# Mus musculus Chst13, Carbohydrate sulfotransferase [D3Z6E3]

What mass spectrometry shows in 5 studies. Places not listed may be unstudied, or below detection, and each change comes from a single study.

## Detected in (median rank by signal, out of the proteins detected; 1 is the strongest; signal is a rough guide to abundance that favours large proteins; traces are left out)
* bone marrow inflammatory monocytes; no. 1500 of 6700 (1 study)
* liver; no. 4900 of 7300 (3 studies, 3300 to 4900)

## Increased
* day 3 vs day 0 of reprogramming, wild-type, in mouse embryonic fibroblasts and early iPSC colonies during reprogramming with Yamanaka factors: quantified only in WT day 3 (n=3)